**Rattus norvegicus Rab proteins geranylgeranyltransferase component A 1 (Chm)**

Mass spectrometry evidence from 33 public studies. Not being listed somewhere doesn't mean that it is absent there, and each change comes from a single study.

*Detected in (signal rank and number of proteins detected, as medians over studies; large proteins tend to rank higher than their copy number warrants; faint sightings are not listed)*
INS-1E cells; no. 1900 of 10000 (1 study)
INS-1 832/13 cells; no. 1300 of 3200 (1 study)
lateral septum; no. 1400 of 3800 (1 study)
frontal cortex; no. 1900 of 6700 (1 study)
PC12 cells; no. 2000 of 3600 (1 study)
hippocampus; no. 2600 of 5600 (5 studies, 1600 to 3900)
primitive heart tube; no. 2900 of 7100 (1 study)
heart primordium; no. 3200 of 7200 (1 study)
NR8383 cells; no. 2900 of 6000 (1 study)
INS-1 cells; no. 2700 of 5000 (1 study)
cerebral cortex; no. 2400 of 3900 (1 study)
cultured neuronal cells; no. 3200 of 6300 (1 study)
spinal cord; no. 3200 of 6200 (3 studies, 3100 to 3500)
thymus; no. 2600 of 3800 (1 study)
liver; no. 3100 of 5300 (2 studies, 2500 to 3700)
kidney; no. 3900 of 7600 (2 studies, 3600 to 4100)
kidney tubules; no. 3500 of 5900 (1 study)
cerebellar white matter; no. 3200 of 4900 (1 study)
trigeminal ganglion; no. 3200 of 4800 (1 study)
bone marrow mesenchymal stromal cells; no. 4100 of 7300 (1 study)
neurointermediate lobe of pituitary; no. 4200 of 7400 (2 studies, 3900 to 4600)
right atrium; no. 3900 of 5700 (1 study)
left atrium; no. 3900 of 5600 (1 study)
heart; no. 4300 of 6500 (2 studies, 4200 to 4400)

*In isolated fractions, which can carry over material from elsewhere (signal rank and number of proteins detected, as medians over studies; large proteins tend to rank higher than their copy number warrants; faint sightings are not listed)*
INS-1E cells, cytoplasm; no. 1000 of 6800 (1 study)

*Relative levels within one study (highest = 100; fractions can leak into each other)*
fractions of INS-1E cells: cytoplasm 100, whole 38, membranes 4, nucleus 4

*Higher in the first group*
angiotumoroid (tumor cells plus microvascular fragments) vs microvascular fragment spheroid, in angiotumoroids of primary rat breast tumor cells co-cultured with adipose-derived microvascular fragments in low-attachment culture vs spheroids of rat adipose-derived microvascular fragments grown in low-attachment culture: 1.6× (n=4)
ATG5 knockout vs wild type, in rat PC12 cells (total cell lysate): 2.3× (n=3)

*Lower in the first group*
Torin1 vs untreated, wild type, in rat RCS chondrosarcoma cells: 1.5× (n=4)
Torin1 vs untreated, Tex264 knockout, in rat RCS chondrosarcoma cells: 1.9× (n=4)

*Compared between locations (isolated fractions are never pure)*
cytoplasm vs total lysate, in Rattus norvegicus INS-1E cells: 2× higher (n=3)
membrane fraction vs total lysate, in Rattus norvegicus INS-1E cells: 11× lower (n=3)
nucleus vs total lysate, in Rattus norvegicus INS-1E cells: 11× lower (n=3)